VRK1 – VRK serine/threonine kinase 1 in Canis lupus

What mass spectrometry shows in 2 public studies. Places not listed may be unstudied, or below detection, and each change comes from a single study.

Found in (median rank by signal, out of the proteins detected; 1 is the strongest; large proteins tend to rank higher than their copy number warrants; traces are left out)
SI-6 cells (Canis lupus familiaris with Influenza A virus) [#570 of 1300 (1 study)]
MDCK cells (Canis lupus familiaris with Influenza A virus) [#600 of 1300 (1 study)]
endothelial colony-forming cells [#3800 of 7200 (1 study)]